Flavobacterium johnsoniae Enolase (eno) [A5FN12]

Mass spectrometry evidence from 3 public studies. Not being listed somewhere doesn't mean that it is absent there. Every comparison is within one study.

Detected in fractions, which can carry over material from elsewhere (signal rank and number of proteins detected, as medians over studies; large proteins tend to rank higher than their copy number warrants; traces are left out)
• cultured cells, soluble fraction | #56 of 2400 (1 study)
• cultured cells, culture medium | #58 of 1200 (1 study)
• cultured cells, membranes | #190 of 1700 (2 studies, 140 to 230)
• cultured cells, outer membrane | #330 of 1800 (1 study)